== mutS DNA mismatch repair protein MutS, Pseudomonas aeruginosa ==

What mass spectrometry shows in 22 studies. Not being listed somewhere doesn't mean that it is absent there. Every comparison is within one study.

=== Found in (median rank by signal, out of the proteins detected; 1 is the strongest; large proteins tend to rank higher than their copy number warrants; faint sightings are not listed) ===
  cultured cells (Pseudomonas aeruginosa with Pseudomonas phage WCHPA-P1) — #250 of 3400 (1 study)
  cultured cells (Pseudomonas aeruginosa with Pseudomonas phage phiKZ) — #500 of 3000 (2 studies, 370 to 640)
  cultured cells — #820 of 2700 (19 studies, middle half 660 to 1100)
  intracellular in epithelial cells (Pseudomonas aeruginosa with Homo sapiens) — #1600 of 4200 (1 study)

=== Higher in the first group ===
  Pseudomonas aeruginosa UCBPP-PA14 cells in MOPS minimal medium | nutrient-replete growth vs 48 h nitrogen starvation | 5× (n=4)
  Pseudomonas aeruginosa PA14 liquid cultures | 3 h vs 1 h of growth | 2.1× (n=4)